**Bos taurus NCSTN, Nicastrin**

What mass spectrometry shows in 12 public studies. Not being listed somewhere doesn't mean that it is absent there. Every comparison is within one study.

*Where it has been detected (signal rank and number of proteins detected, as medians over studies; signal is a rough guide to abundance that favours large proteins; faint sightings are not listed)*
• myoblasts  rank 240 of 4800 (1 study)
• 4-6 cell embryo  rank 630 of 1600 (1 study)
• testis  rank 1200 of 4400 (1 study)
• granulosa cells  rank 1200 of 4100 (1 study)
• sperm  rank 970 of 1700 (3 studies, 930 to 1000)
• MDBK cells  rank 1400 of 3100 (1 study)
• MDBK cells (Bos taurus with Caprine alphaherpesvirus 1)  rank 1400 of 3100 (1 study)
• kidney  rank 3000 of 5200 (1 study)
• arcuate nucleus  rank 2900 of 4300 (1 study)

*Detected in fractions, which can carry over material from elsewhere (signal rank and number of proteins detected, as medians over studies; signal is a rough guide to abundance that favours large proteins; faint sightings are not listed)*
• seminal plasma, extracellular vesicles  rank 170 of 1800 (1 study)
• uterine fluid, extracellular vesicles  rank 540 of 2100 (1 study)
• rod outer segments, membranes  rank 750 of 2900 (1 study)